## Pupal cuticle protein (Pcp) in Drosophila melanogaster [P14484]

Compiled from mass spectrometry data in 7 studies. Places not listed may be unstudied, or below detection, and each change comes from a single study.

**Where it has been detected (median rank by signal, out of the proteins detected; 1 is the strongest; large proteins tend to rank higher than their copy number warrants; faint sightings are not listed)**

prepupa: #1000 of 6900 (1 study)
female reproductive tract: #870 of 1700 (1 study)
larva: #1600 of 5100 (2 studies, 510 to 2700)
head: #1800 of 4600 (4 studies, 510 to 2600)